Human erythrocyte ghosts from frozen versus fresh donor blood

Red cells from a single blood donation were made into hemoglobin-depleted ghosts either immediately or after storage at -80 °C for 21 days without cryoprotectant. Freezing without a cryoprotectant lyses a share of the cells, which can release cytosolic contents before the membranes are collected.

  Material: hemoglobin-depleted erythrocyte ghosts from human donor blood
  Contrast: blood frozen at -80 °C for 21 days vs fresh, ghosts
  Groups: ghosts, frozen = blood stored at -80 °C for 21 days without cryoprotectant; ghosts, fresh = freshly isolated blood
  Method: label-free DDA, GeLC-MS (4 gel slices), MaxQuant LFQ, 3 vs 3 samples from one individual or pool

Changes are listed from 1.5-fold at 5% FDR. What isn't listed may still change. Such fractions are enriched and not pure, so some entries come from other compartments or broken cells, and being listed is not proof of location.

Of 295 proteins compared, 16 were higher and 38 lower in “ghosts, frozen” than in “ghosts, fresh”.

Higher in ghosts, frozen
Symbol,Factor
IGHA1,17x
C1QB,14x
FABP5,11x
IGHM,9.9x
APOA1,6.1x
APOH,5.8x
TMED10,5.3x
GANAB,3.6x
GSN,3.4x
CAPN5,3.2x
TF,3.2x
KEL,2.5x
CD55,2.4x
UGGT1,2.3x
MTHFD1,2.3x
ADD2,2.2x

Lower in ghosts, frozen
Gene name,Factor
PSMA1,110x
ST13/ST13P5/ST13P4,94x
HSP90AA1,75x
SELENBP1,74x
PSMA7,67x
PRDX1,61x
ALDH1A1,58x
PSMA4,57x
ALAD,46x
PSMA5,41x
PSMB4,38x
CAT,37x
PSMA6,36x
GYPA,32x
VCP,29x
PSMB1,27x
BPGM,24x
YWHAE,24x
CCT8,20x
APEH,19x
PIP4K2A,19x
PRDX2,15x
LDHB,14x
YWHAZ,14x
CLTC,12x
NME1,11x
EPX,9.8x
MSN,9.4x
PGK1,9x
CAPN1,8.2x
HSPA1B/HSPA1A,7.5x
PRDX6,5.6x
SNCA,5.3x
CCT2,5.3x
PRPS1/PRPS2/PRPS1L1,5x
HSPA8,4.2x
GYPC,3.9x
CA1,3.4x

Proteins lower after freezing are largely cytosolic: proteasome subunits, chaperones such as HSP90 and VCP, antioxidant enzymes (catalase, peroxiredoxins) and glycolytic enzymes. Glycophorin A, a major surface glycoprotein, also drops sharply. Higher levels of immunoglobulins, complement C1q and apolipoproteins suggest that more plasma protein stays bound to the damaged membranes.